## Pro-cathepsin H (CTSH), Sus scrofa [O46427]

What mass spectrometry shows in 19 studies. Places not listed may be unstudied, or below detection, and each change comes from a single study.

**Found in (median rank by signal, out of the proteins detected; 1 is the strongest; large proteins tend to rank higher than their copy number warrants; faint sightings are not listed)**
• monocyte-derived macrophages (Sus scrofa with Suid alphaherpesvirus 1); rank 31 of 200 (1 study)
• monocyte-derived macrophages (Sus scrofa with African swine fever virus); rank 76 of 270 (1 study)
• monocyte-derived macrophages; rank 94 of 270 (2 studies, 29 to 160)
• peripheral blood mononuclear cells; rank 330 of 2800 (1 study)
• pancreatic ductal organoids; rank 890 of 8300 (1 study)
• liver; rank 1400 of 5600 (1 study)
• cerebrospinal fluid; rank 500 of 740 (1 study)
• sperm; rank 1000 of 1800 (1 study)
• WSL cells; rank 1500 of 3600 (1 study)
• lung; rank 2000 of 6100 (1 study)
• lung; rank 1700 of 4600 (1 study)
• endometrium; rank 1900 of 5100 (1 study)
• lung lower lobe; rank 1600 of 3200 (1 study)
• airway leukocytes; rank 1600 of 2400 (1 study)
• lung upper lobe; rank 1800 of 2900 (1 study)
• duodenum; rank 2200 of 3500 (1 study)
• kidney; rank 2200 of 3300 (1 study)
• anterior pituitary cells; rank 3100 of 6400 (1 study)
• proximal colon; rank 2400 of 3500 (1 study)
• longissimus dorsi muscle; rank 3000 of 5100 (1 study)

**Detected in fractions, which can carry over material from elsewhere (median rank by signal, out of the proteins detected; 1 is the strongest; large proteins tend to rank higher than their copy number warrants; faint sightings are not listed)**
• seminal plasma, extracellular vesicles; rank 320 of 1200 (1 study)

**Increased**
• longissimus dorsi muscle of large-body Lijiang pigs | 6 months vs 0 months old, large-body Lijiang pigs | 4x (n=3)
• skeletal muscle (tibialis cranialis) of 3.5-month-old pigs | Duchenne muscular dystrophy model (DMD exon 52 deletion) vs wild type | 4.7x (n=3)

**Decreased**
• monocyte-derived macrophages differentiated in culture from blood of domestic pigs | African swine fever virus infection (24 h) vs mock infection | 1.6x (n=3)